Drosophila melanogaster LD21545p (cg12129)

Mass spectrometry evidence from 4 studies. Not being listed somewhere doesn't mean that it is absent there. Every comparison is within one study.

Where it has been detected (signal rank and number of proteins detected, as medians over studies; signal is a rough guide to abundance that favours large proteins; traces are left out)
  testis  rank 1700 of 5700 (1 study)
  prepupa  rank 1900 of 6900 (1 study)
  larva  rank 1700 of 5000 (1 study)
  S2R+ cells  rank 1600 of 4200 (1 study)

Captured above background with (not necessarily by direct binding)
  formaldehyde crosslinked vs non-crosslinked [oligo-dT polyA+ RNA pull-downs from Drosophila S2 cells]: 7.2-fold (n=3)